**Large ribosomal subunit protein eL31z (RPL31A) in Arabidopsis thaliana [Q9SLL7]**

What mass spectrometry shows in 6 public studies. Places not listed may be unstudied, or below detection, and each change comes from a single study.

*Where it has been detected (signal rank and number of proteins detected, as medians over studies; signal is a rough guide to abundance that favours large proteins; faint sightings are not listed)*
- seedling (Arabidopsis thaliana with Actinacidiphila bryophytorum) [no. 1500 of 2400 (1 study)]
- seedling (Arabidopsis thaliana with Actinacidiphila cocklensis) [no. 1600 of 2400 (1 study)]
- root [no. 3200 of 7800 (2 studies, 2900 to 3500)]
- whole plant [no. 3900 of 7600 (2 studies, 1300 to 6400)]

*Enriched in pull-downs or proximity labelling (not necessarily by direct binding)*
- streptavidin pull-downs from 7-day-old Arabidopsis thaliana seedlings expressing TurboID-Venus-ROP6 vs streptavidin pull-downs from 7-day-old Arabidopsis thaliana seedlings expressing TurboID-YFP | TurboID-ROP6 pull-down vs TurboID-YFP alone, both mock-treated | 4.4× (n=3)